== Arabidopsis thaliana F-box protein At3g58530 (At3g58530) ==

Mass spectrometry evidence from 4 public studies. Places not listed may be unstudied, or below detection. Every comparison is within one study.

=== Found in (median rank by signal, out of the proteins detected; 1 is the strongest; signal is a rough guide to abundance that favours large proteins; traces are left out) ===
root [no. 3300 of 7600 (3 studies, 2000 to 5100)]

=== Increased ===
carbon starvation vs control with carbon, in atg8 nine-gene mutant — Arabidopsis thaliana plants — 2x (n=4)
nitrogen starvation vs control with nitrogen, in atg8 nine-gene mutant — Arabidopsis thaliana plants — 3x (n=4)